## Mus musculus Krt19 (Keratin, type I cytoskeletal 19)

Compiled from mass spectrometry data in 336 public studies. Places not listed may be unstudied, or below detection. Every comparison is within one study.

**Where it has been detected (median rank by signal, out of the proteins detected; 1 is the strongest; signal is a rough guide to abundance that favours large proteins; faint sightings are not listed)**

- colon epithelium (Mus musculus with Citrobacter rodentium)	rank 2 of 6300 (1 study)
- colon epithelial cells	rank 2 of 4700 (5 studies, 1 to 19)
- intestinal epithelial cells	rank 3 of 7300 (1 study)
- distal colon	rank 3 of 6000 (1 study)
- proximal colon	rank 3 of 5900 (1 study)
- intestinal organoids	rank 3 of 3600 (2 studies, 2 to 4)
- colon enterocytes	rank 2 of 1500 (1 study)
- trachea	rank 2 of 1300 (1 study)
- nucleus pulposus	rank 4 of 4300 (1 study)
- colon absorptive progenitor cells	rank 3 of 1600 (1 study)
- gastric epithelial cells	rank 6 of 4400 (1 study)
- colon (Mus musculus with Citrobacter rodentium)	rank 7 of 4700 (1 study)
- large intestine	rank 9 of 7300 (1 study)
- iKras PDAC cells	rank 8 of 5100 (1 study)
- cecum	rank 8 of 4200 (1 study)
- colon crypt stem cells	rank 5 of 1600 (1 study)
- colonic mucus	rank 6 of 1500 (1 study)
- jejunum	rank 11 of 4500 (4 studies, 4 to 22)
- ileum	rank 7 of 1600 (3 studies, 4 to 7)
- ileum (Mus musculus with Schistosoma mansoni)	rank 6 of 1100 (1 study)
- colon	rank 11 of 3400 (11 studies, middle half 8 to 14)
- small intestine epithelium	rank 14 of 4200 (2 studies, 2 to 25)
- colon secretory progenitor cells	rank 7 of 1100 (1 study)
- colon tuft cells	rank 7 of 830 (1 study)
- type II pneumocytes	rank 10 of 1600 (1 study)
- LM3 cells	rank 19 of 5800 (1 study)
- small intestine	rank 18 of 5200 (3 studies, 6 to 94)
- intestinal crypts	rank 16 of 3800 (2 studies, 5 to 28)
- intestinal villus	rank 9 of 1000 (1 study)
- pancreatic cancer cells	rank 30 of 7100 (1 study)
- intestine	rank 29 of 6000 (4 studies, 15 to 72)
- thymus	rank 36 of 7900 (2 studies, 19 to 53)
- AML12 cells	rank 26 of 3900 (2 studies, 18 to 35)
- stomach	rank 44 of 7700 (3 studies, 19 to 47)
- small cell lung cancer cells	rank 39 of 5700 (1 study)
- RIL-175 cells	rank 23 of 1900 (1 study)
- pancreatic cancer organoids	rank 41 of 5100 (1 study)
- alveolar type 2 cells	rank 37 of 3700 (1 study)
- cecal submucosal edema	rank 37 of 2100 (1 study)
- lung adenocarcinoma cells	rank 73 of 5500 (1 study)
- hepatoma cells	rank 100 of 8600 (1 study)
- urinary catheter (Mus musculus with Enterococcus faecalis)	rank 13 of 140 (1 study)
- prostate	rank 69 of 3100 (2 studies, 61 to 77)
- pulmonary artery smooth muscle cells	rank 59 of 2200 (1 study)
- lung tumor-derived cells	rank 54 of 1800 (1 study)
- cecal contents (microbial community with Mus musculus)	rank 57 of 1800 (1 study)
- feces (microbial community with Mus musculus)	rank 36 of 500 (4 studies, 11 to 480)
- skeletal muscle endothelial cells	rank 46 of 810 (1 study)
- lung	rank 120 of 5000 (22 studies, middle half 92 to 210)
- intestinal crypt (Paneth cell-enriched)	rank 55 of 1000 (1 study)
- lung neutrophils	rank 110 of 3800 (1 study)
- heart endothelial cells	rank 59 of 820 (1 study)
- colon contents	rank 10 of 21 (1 study)
- Paneth cells	rank 150 of 4600 (1 study)
- peritoneal mast cells	rank 170 of 4700 (1 study)
- tear fluid	rank 90 of 1300 (2 studies, 87 to 92)
- lung tumor	rank 180 of 5000 (2 studies, 31 to 330)
- Paneth cells (Mus musculus with Salmonella enterica)	rank 170 of 4600 (1 study)
- intestinal smooth muscle	rank 84 of 960 (1 study)
- feces	rank 64 of 560 (2 studies, 61 to 68)
- seminal vesicle	rank 66 of 560 (1 study)
- sperm	rank 190 of 4200 (3 studies, 170 to 270)
- lung endothelial cells	rank 94 of 900 (1 study)
- gastruloids	rank 240 of 5500 (1 study)
- mIMCD-3 cells	rank 240 of 5100 (2 studies, 58 to 430)
- intestinal juice	rank 71 of 360 (1 study)
- rod photoreceptors	rank 130 of 1100 (1 study)
- reprogrammed hepatocytes	rank 270 of 3800 (1 study)
- peritoneal exudate cells	rank 300 of 4700 (1 study)
- ovary	rank 390 of 6900 (2 studies, 130 to 650)
- pancreas	rank 260 of 2700 (5 studies, 120 to 470)
- bronchoalveolar lavage fluid	rank 220 of 1900 (2 studies, 190 to 240)
- hepatocytes	rank 410 of 6600 (3 studies, 27 to 4200)
- kidney tubules	rank 420 of 6100 (2 studies, 320 to 520)
- gonadal adipose tissue	rank 430 of 6400 (1 study)
- cone photoreceptors	rank 180 of 1100 (1 study)
- posterior presomitic mesoderm	rank 480 of 7400 (1 study)
- skin	rank 470 of 5500 (2 studies, 44 to 900)
- cornea	rank 220 of 1000 (2 studies, 94 to 340)
- alveolar macrophages	rank 460 of 4000 (1 study)
- anterior presomitic mesoderm	rank 630 of 7500 (1 study)
- kidney (Mus musculus with Mouse kidney parvovirus)	rank 340 of 2100 (1 study)
- somites	rank 650 of 7500 (1 study)
- visceral adipose tissue	rank 640 of 6300 (2 studies, 190 to 1100)
- pancreatic epithelial cells	rank 640 of 5400 (1 study)
- cornea (Mus musculus with Homo sapiens)	rank 280 of 830 (1 study)
- thoracic aorta	rank 890 of 7900 (1 study)
- MIN6 cells	rank 960 of 8300 (1 study)
- urine	rank 410 of 1300 (2 studies, 170 to 660)
- Hepa 1-6 cells	rank 770 of 4500 (1 study)
- diaphragm	rank 930 of 6100 (1 study)
- subcutaneous white adipose tissue	rank 950 of 6100 (1 study)
- epididymal white adipose tissue	rank 840 of 4600 (4 studies, 140 to 1500)
- paw skin	rank 1000 of 6900 (2 studies, 820 to 1300)
- sublingual gland	rank 810 of 3900 (1 study)
- mini-oocytes	rank 1000 of 6000 (1 study)
- ascites	rank 510 of 1500 (2 studies, 460 to 560)
- T cells	rank 1100 of 6100 (1 study)
- glomerulus	rank 1100 of 5200 (4 studies, 520 to 3300)
- pericytes	rank 1000 of 5000 (1 study)
- kidney glomerulus	rank 1400 of 8800 (1 study)
- embryo	rank 1200 of 5700 (1 study)
- cortical thymic epithelial cells	rank 970 of 2900 (1 study)
- mammary tumor cells	rank 970 of 2700 (1 study)
- kidney	rank 1400 of 5800 (20 studies, middle half 680 to 1800)
- pancreatic islets	rank 1400 of 5700 (6 studies, 450 to 2100)
- spleen	rank 1600 of 6600 (7 studies, 980 to 3300)
- full-grown oocytes	rank 1300 of 4200 (1 study)
- heart	rank 1400 of 4600 (10 studies, middle half 1000 to 1800)
- renal proximal tubule cells	rank 900 of 2000 (1 study)
- brain endothelial cells	rank 960 of 2000 (2 studies, 190 to 1700)
- head	rank 1600 of 5800 (1 study)
- liver	rank 1500 of 5100 (64 studies, middle half 900 to 2500)
- submandibular gland	rank 1400 of 3900 (1 study)
- cortical GFP-negative cells	rank 1400 of 3900 (2 studies, 910 to 1800)
- embryonic stem cells	rank 1600 of 4900 (9 studies, middle half 670 to 2500)
- cardiac outflow tract	rank 1800 of 6200 (1 study)
- subcutaneous adipose tissue	rank 1900 of 6200 (2 studies, 1500 to 2300)
- bone marrow-derived macrophages	rank 1800 of 5100 (3 studies, 900 to 3500)
- CD8 T cells	rank 2200 of 7400 (4 studies, 1200 to 4000)
- RAW264.7 cells	rank 1400 of 2800 (1 study)
- abscess interface (Mus musculus with Staphylococcus aureus)	rank 1300 of 2200 (1 study)
- blastocyst	rank 2000 of 5200 (2 studies, 260 to 3800)
- MPC3 cells	rank 1500 of 2500 (1 study)
- tendon	rank 1400 of 2300 (1 study)
- liver-recruited macrophages	rank 2200 of 4600 (1 study)
- saliva	rank 1700 of 2700 (1 study)
- aorta	rank 2100 of 4200 (2 studies, 1000 to 3200)
- fetal liver HSPCs	rank 2000 of 3800 (1 study)
- right ventricle	rank 2300 of 4800 (2 studies, 1700 to 2900)
- Hoxb8-FL cells	rank 1700 of 2600 (1 study)
- gonadal white adipocytes	rank 3000 of 7600 (1 study)
- left ventricle	rank 2600 of 5100 (2 studies, 2100 to 3100)
- brown adipose tissue	rank 2200 of 3300 (3 studies, 400 to 3100)
- neuroblastoma tumor	rank 3400 of 8200 (2 studies, 3100 to 3800)
- forepaw	rank 2200 of 3500 (1 study)
- C2C12 cells	rank 3000 of 6100 (2 studies, 2400 to 3600)
- cytotoxic T cells	rank 3200 of 6800 (2 studies, 2900 to 3500)
- embryonic fibroblasts	rank 3400 of 7600 (4 studies, 980 to 5300)
- BMA3.1A7 cells	rank 2900 of 5500 (1 study)
- CGR8 cells	rank 3100 of 6000 (1 study)
- astrocytes	rank 3200 of 6200 (1 study)
- midbrain	rank 3000 of 5100 (1 study)
- testis	rank 3500 of 7200 (4 studies, 440 to 5400)
- cecal microbiota (microbial community with Mus musculus)	rank 3300 of 5900 (1 study)
- Th2 cells	rank 3600 of 7100 (1 study)
- MEF cells	rank 3100 of 5100 (1 study)
- soleus muscle	rank 3100 of 4800 (1 study)
- MII oocytes	rank 3200 of 5200 (2 studies, 2900 to 3600)
- microglia	rank 3600 of 6300 (3 studies, 910 to 6700)
- CD4+ T cells	rank 3700 of 6300 (2 studies, 3300 to 4100)
- neural stem cells	rank 3600 of 6000 (2 studies, 1400 to 5800)
- mammary xenograft tumor (Homo sapiens with Mus musculus)	rank 4600 of 8100 (1 study)
- sciatic nerve	rank 4200 of 6400 (3 studies, 1600 to 5000)
- hippocampal neurons	rank 4900 of 8000 (1 study)
- hippocampus	rank 4600 of 6800 (1 study)

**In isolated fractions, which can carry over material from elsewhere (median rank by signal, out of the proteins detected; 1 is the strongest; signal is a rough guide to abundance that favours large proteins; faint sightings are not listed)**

- prostate dorsolateral lobe, extracellular matrix	rank 5 of 1200 (1 study)
- intestinal organoids, mitochondria	rank 8 of 2700 (1 study)
- pancreatic ductal adenocarcinoma cells, integrin adhesion complexes	rank 15 of 420 (1 study)
- lung, insoluble fraction	rank 48 of 2000 (1 study)
- lung, nuclear extract	rank 99 of 7400 (1 study)
- iKras PDAC cells, OOPS organic phase	rank 62 of 2600 (1 study)
- intestine, integral membranes	rank 55 of 1900 (1 study)
- urinary bladder, integral membranes	rank 61 of 1800 (1 study)
- epiblast stem cells, chromatin	rank 95 of 4000 (1 study)
- iKras PDAC cells, RNA-bound proteins (OOPS interface)	rank 71 of 2200 (1 study)
- K7M2 cells, extracellular vesicles	rank 51 of 700 (1 study)
- striatum, synaptosomes	rank 180 of 7800 (1 study)
- feces, extracellular proteins (Mus musculus with microbial community)	rank 40 of 370 (1 study)
- 9091 pancreatic cancer cells, culture medium	rank 110 of 2700 (1 study)
- 8661 pancreatic cancer cells, culture medium	rank 120 of 2600 (1 study)
- lung, integral membranes	rank 140 of 2200 (1 study)
- lung, soluble fraction	rank 140 of 1900 (1 study)
- spleen, integral membranes	rank 180 of 2200 (1 study)
- lung, extracellular vesicles	rank 230 of 2600 (1 study)
- pancreatic cancer cells, culture medium	rank 240 of 2800 (1 study)
- stem cells, chromatin	rank 320 of 4600 (1 study)
- reprogrammed hepatocytes, culture medium	rank 200 of 1700 (1 study)
- brain, myelin	rank 130 of 530 (2 studies, 91 to 160)
- Melan-A cells, extracellular vesicles	rank 170 of 830 (1 study)
- 4T1 cells, extracellular vesicles	rank 200 of 1100 (1 study)
- bone marrow, membranes	rank 580 of 8500 (1 study)
- kidney, nuclear extract	rank 560 of 7200 (1 study)
- pancreas, soluble fraction	rank 520 of 4000 (1 study)
- placenta, extracellular vesicles	rank 330 of 1200 (1 study)
- gonadal white adipocytes, culture medium	rank 860 of 6900 (1 study)
- heart, mitochondria	rank 480 of 2000 (1 study)
- liver, extracellular matrix	rank 600 of 2800 (1 study)
- liver, mitochondria	rank 520 of 2000 (1 study)
- embryonic stem cells, nucleus	rank 1100 of 6700 (1 study)
- embryonic stem cells, chromatin	rank 1900 of 7900 (1 study)

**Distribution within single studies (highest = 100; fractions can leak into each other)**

- kidney 100, liver 60, brain 23
- intestinal villus 100, intestinal crypt (Paneth cell-enriched) 34, intestinal smooth muscle 22
- lung 100, kidney 1, thymus 1, spleen 1
- kidney 100, liver 77, brain 24
- large intestine 100, stomach 71, small intestine 54, lung 21, down to heart 1
- paw skin 100, sciatic nerve 18
- fractions of 4T1 cells: motile vesicles 100, blebbisomes 84, large extracellular vesicles 79, 2800 g pellet 72, down to small extracellular vesicles 16

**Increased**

- single pre-implantation mouse embryos | FOXO inhibitor vs none, both under mTOR inhibitor for 5 days | 2.2x (n=4)
- single pre-implantation mouse embryos | CPT1 inhibitor vs none, both under mTOR inhibitor for 5 days | 3.2x (n=4)
- decellularized extracellular matrix of colon from mice | DSS colitis day 38 vs healthy | 4.5x (n=5)
- in vitro activated cytotoxic T lymphocytes from mouse, maintained in IL-2 | 4.5 h anti-CD3 restimulation vs IL-2 only, wild type | 1.7x (n=4)
- mouse embryonic fibroblasts and early iPSC colonies during reprogramming with Yamanaka factors | day 3 vs day 0 of reprogramming, wild-type | 7.1x (n=3)
- immortalized mouse embryonic fibroblasts | Clpp knockout vs control, both with non-targeting siRNA | quantified only in CLPP KO (n=3)
- mouse E14Tg2a embryonic stem cells | serum/LIF steady state vs 2iL ground state | 89x (n=3)
- mouse E14Tg2a embryonic stem cells | 2iL to serum/LIF for 1 day vs 2iL | 4.2x (n=3)
- mouse E14Tg2a embryonic stem cells | 2iL to serum/LIF for 7 days vs 2iL | 42x (n=3)
- mouse EPP2 pancreatic cancer cells with doxycycline-induced Cas9 | Ctu1 knockout vs control, both with 50 nM rapamycin | 1.5x (n=5)
- mouse EPP2 pancreatic cancer cells with doxycycline-induced Cas9 | Elp3 knockout vs control, both with 50 nM rapamycin | 2x (n=5)
- mouse EPP2 pancreatic cancer cells with doxycycline-induced Cas9 | 50 nM rapamycin (40 h) vs DMSO in Ctu1 knockout cells | 1.7x (n=5)
- mouse EPP2 pancreatic cancer cells with doxycycline-induced Cas9 | 50 nM rapamycin (40 h) vs DMSO in Elp3 knockout cells | 1.8x (n=5)
- kidney of adult mice | unilateral ureteral obstruction vs sham operation | 39x (n=5)
- kidney of adult male C57BL/6 mice | sepsis-associated acute kidney injury vs sepsis without kidney injury, both 24 h after LPS | 2.4x (n=6)
- kidney of mice with hepatocyte-specific Uox deletion and control mice | liver-specific Uox knockout vs control | 6.5x (n=6)
- livers of adult female mice after 24 h fasting | hepatocyte Tsc1 knockout vs wild type | 1.8x (n=4)
- livers of adult female mice after 24 h fasting | hepatocyte Tsc1 knockout with RagA GTP vs wild type | 2.2x (n=4)
- liver of mice | advanced NASH (fibrotic) vs normal | 2.7x (n=8)
- cytoplasmic fraction of livers from 3-month-old C57BL/6 mice | hepatocyte-specific Atg7 knockout vs control | 11x
- cytoplasmic fraction of livers from 3-month-old C57BL/6 mice | hepatocyte Atg7 knockout with p62 S351A vs control | 16x
- microdissected small cell lung cancer tumor areas from formalin-fixed lungs of RPF genetically engineered mice | cisplatin-treated alveolar lesions vs vehicle-treated central lesions | 2.6x (n=3)
- mouse mammary tumour cells with a conditional p38a (Mapk14) allele, SILAC-labelled cultures | p38a deletion (4-hydroxytamoxifen) vs ethanol vehicle | 2x (n=7)
- mouse embryonic fibroblast (MEF) cells | osmotic stress (sucrose 450 mosm/L, 24 h) vs control medium, both mock transfected | 2.2x (n=5)
- mouse embryonic fibroblast (MEF) cells | osmotic stress (sucrose 450 mosm/L, 24 h) vs control medium, both Bpgm knockdown | 2x (n=5)
- oocyte-like cells (mini-oocytes) induced in culture from mouse embryonic stem cells vs fully grown oocytes collected from ovaries of mice | 8F mini-oocytes (day 21) vs in vivo fully grown oocytes | 24x (n=3)
- mouse prostate cancer MPC3 cells | RNF185 shRNA knockdown vs empty pLKO vector control | 5.4x (n=3)
- pancreas of mice | cerulein-induced acute pancreatitis vs sham | 2.5x (n=6)
- sciatic nerve of C57BL/6J mice | 14-week-old vs 4-week-old females | 1.8x (n=3)
- back skin of adult mice | cligosiban vs vehicle gel, both with imiquimod | 6.1x (n=6)
- sperm from the cauda epididymis of 8-week-old male mice | Tmem232 knockout vs wild type | 1.5x (n=3)
- tears of adult female mice | Pax6+/- mutant vs Pax6+/+ control, basal tears | 2.4x (n=5)

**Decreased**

- secreted proteins in concentrated culture supernatant of mouse 9091 pancreatic cancer cells | trametinib plus nintedanib (3 days) vs untreated | 4.8x (n=3)
- secreted proteins in concentrated culture supernatant of mouse 9091 pancreatic cancer cells | trametinib plus nintedanib (7 days) vs untreated | 3.3x (n=3)
- splenic follicular B cells from mice, sorted and activated in culture with anti-IgM and IL-4 for 24 h | Myc knockout vs control | 2.6x (n=3)
- B cells purified from lymph nodes of adult C57BL/6 mice | anti-IgM (40 h) vs naive | 5x (n=3)
- B cells purified from lymph nodes of adult C57BL/6 mice | anti-IgM + anti-CD40 (40 h) vs naive | 5.8x (n=3)
- B cells purified from lymph nodes of adult C57BL/6 mice | anti-IgM + anti-CD40 + IL-4 (40 h) vs naive | 3.2x (n=3)
- B cells purified from lymph nodes of adult C57BL/6 mice | anti-IgM + IL-4 (40 h) vs naive | 6.4x (n=3)
- blood plasma of haptoglobin-knockout mice | 12 days after Trypanosoma brucei brucei infection vs before infection, in haptoglobin-knockout mice | 2.3x (n=3)
- CD8+ T cells from wild-type mice | CD3/CD28 stimulation for 48 h vs not stimulated, Foxk1 knockout | 2.2x (n=4)
- cultured mouse cells with mutant ZNG1 vs cultured mouse cells with wild-type ZNG1 | ZNG1 mutant vs wild type, both with Beng50 | 2.2x (n=4)
- mouse embryonic fibroblasts and early iPSC colonies during reprogramming with Yamanaka factors | CYLD-deficient vs wild-type, day 3 of reprogramming | 6.9x (n=3)
- mouse embryonic fibroblasts and early iPSC colonies during reprogramming with Yamanaka factors | CYLD-deficient vs wild-type, day 4 of reprogramming | 8.2x (n=3)
- mouse embryonic fibroblasts with non-phosphorylatable eIF2α (S51A, A/A) | 200 nM halofuginone (5 h) vs untreated, in eIF2α A/A cells | 1.7x (n=2)
- 46C mouse embryonic stem cells | 2i + LIF medium vs serum + LIF medium | 2.1x (n=2)
- mouse embryonic stem cell-derived gastruloids | 48 h vs 0 h | 7.8x (n=3)
- mouse embryonic stem cell-derived gastruloids | 72 h vs 0 h | 8.6x (n=3)
- mouse embryonic stem cell-derived gastruloids | 96 h vs 0 h | 13x (n=3)
- mouse embryonic stem cell-derived gastruloids | 120 h vs 0 h | 15x (n=3)
- ultrapure mitochondria isolated from hearts of 17-week-old mice | Ssbp1 knockout vs control | 2.1x (n=5)
- heart tissue of mice | heterozygous Chchd10 mutant knock-in vs wild type | 1.3x (n=4)
- intestinal epithelial cells isolated from the colon of mice | wild-type Citrobacter rodentium infection vs uninfected | 1.4x (n=2)
- mouse lung tumor-derived cells expressing Eml4-Alk variant 1 | lorlatinib vs DMSO | 4.5x (n=4)
- neural stem cells differentiated in culture from mouse E14 embryonic stem cells | Mettl9 knockout vs wild type | 2.7x (n=3)
- visceral white adipose tissue of adult male C57BL/6 mice | high-fat diet vs control diet | 3.5x (n=6)
- visceral white adipose tissue of adult male C57BL/6 mice | high-fat diet in low responders vs control diet | 2.6x (n=6)

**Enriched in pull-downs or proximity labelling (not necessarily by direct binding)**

- streptavidin pull-downs of biotinylated proteins from mouse cortical neurons | PSD95 turboID vs cytosolic turboID | 3.5x (n=2)
- lung tissue of mice | ECM enrichment vs non-enriched lysate | 2.4x (n=6, technical repeats)

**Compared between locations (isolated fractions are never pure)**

- extracellular vesicles from mouse 4T1 breast cancer cells | MoVes vs small EVs | 6.8x higher (n=3)
- Salmonella-infected cecal mucosa of adult C57BL/6 mice, laser-capture microdissected, day 3 after infection | FnBPA5-positive vs FnBPA5-negative regions | 2.8x lower (n=4)
- Mus musculus | GFP-positive interneurons vs GFP-negative cells, both from sham mice | 1.6x lower (n=6)
- Mus musculus | cTECs vs mTECs | 4.6x lower (n=3)
- FACS-sorted cells from mouse embryonic stem cell-derived gastruloids | RFP-positive vs reporter-negative cells | quantified only in RFP-positive (n=3)
- laser-capture microdissected regions of mouse small intestine | crypt region (Paneth cell-enriched) vs villi | 3.1x lower (n=3)
- laser-capture microdissected regions of mouse small intestine | crypt region (Paneth cell-enriched) vs smooth muscle | 1.6x higher (n=3)
- Mus musculus | kidney vs brain | 4.4x higher (n=2)
- Mus musculus | kidney vs brain | 4x higher (n=2)
- Mus musculus nuclear extract | kidney vs liver, ZT4 | 6.2x higher (n=3)
- Mus musculus nuclear extract | kidney vs liver, ZT7 | 2.3x higher (n=3)
- Mus musculus nuclear extract | kidney vs liver, ZT10 | 2.6x higher (n=3)
- Mus musculus | Lgr5-high cells vs Lgr5-low cells | 1.6x lower (n=12)
- Mus musculus | liver vs brain | 2.7x higher (n=2)
- Mus musculus | liver vs brain | 3.1x higher (n=2)
- Mus musculus | lung vs kidney | 200x higher (n=3)
- Mus musculus nuclear extract | lung vs liver, ZT7 | 12x higher (n=3)
- Mus musculus nuclear extract | lung vs liver, ZT10 | 29x higher (n=3)
- mouse neural stem cells | nucleus vs cytosol | 2.3x higher (n=4)
- Mus musculus | epithelial cell-enriched fraction vs whole jejunum tissue | 2.5x higher (n=9)

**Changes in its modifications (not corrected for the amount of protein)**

- S35 phosphorylation (P19001): mouse NMuMG mammary epithelial cells stably expressing the indicated construct | Fgfr2 lacking exon 18 fused to Bicc1 vs full-length Fgfr2 fused to Bicc1 | 1.8x higher (n=3)
- S67 phosphorylation (P19001): mouse mammary tumour cells with a conditional p38a (Mapk14) allele, SILAC-labelled cultures, phosphopeptide-enriched | p38a deletion (4-hydroxytamoxifen) vs ethanol vehicle | 2.5x higher (n=7)
- T399 phosphorylation (P19001): mouse NMuMG mammary epithelial cells stably expressing the indicated construct | Fgfr2 lacking exon 18 fused to Bicc1 vs full-length Fgfr2 fused to Bicc1 | 2.1x higher (n=3)
- Y133 phosphotyrosine (P19001): mouse NMuMG mammary epithelial cells stably expressing the indicated construct | Fgfr2 lacking exon 18 vs full-length Fgfr2 | 3.1x lower (n=3)
- Y274 phosphotyrosine (P19001): mouse NMuMG mammary epithelial cells stably expressing the indicated construct | Fgfr2 lacking exon 18 vs full-length Fgfr2 | 2.6x lower (n=3)
- Y394 phosphotyrosine (P19001): mouse NMuMG mammary epithelial cells stably expressing the indicated construct | Fgfr2 lacking exon 18 vs full-length Fgfr2 | 1.5x lower (n=3)
- Y60 phosphotyrosine (P19001): mouse NMuMG mammary epithelial cells stably expressing the indicated construct | Fgfr2 lacking exon 18 vs full-length Fgfr2 | 2.7x lower (n=3)